# ywnH – Putative phosphinothricin acetyltransferase YwnH, Bacillus subtilis [P71043]

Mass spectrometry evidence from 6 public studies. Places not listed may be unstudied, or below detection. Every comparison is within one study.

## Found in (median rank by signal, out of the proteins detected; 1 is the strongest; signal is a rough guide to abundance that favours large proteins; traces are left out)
• pellicle biofilm — #1200 of 2500 (1 study)
• cultured cells — #1000 of 1700 (4 studies, 890 to 1100)

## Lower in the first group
• subtilin-induced IsaA production (2 h) vs non-induced, in cytosolic fraction of Bacillus subtilis 168 carrying pRAG3::isaA grown in LB medium: quantified only in non-induced (n=3)